# HMGCS1, 3-hydroxy-3-methylglutaryl coenzyme A synthase, Chlorocebus sabaeus

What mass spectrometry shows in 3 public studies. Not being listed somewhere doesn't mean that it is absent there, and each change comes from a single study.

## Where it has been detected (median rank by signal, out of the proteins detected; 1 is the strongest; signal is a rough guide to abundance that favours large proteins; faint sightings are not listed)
• COS-7 cells: #1600 of 7900 (1 study)
• Vero E6 cells (Chlorocebus sabaeus with Severe acute respiratory syndrome coronavirus 2): #2500 of 5300 (2 studies, 2000 to 3100)

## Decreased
• SARS-CoV-2 infection (24 h) vs mock, in Vero E6 African green monkey kidney cells: 1.3x (n=3)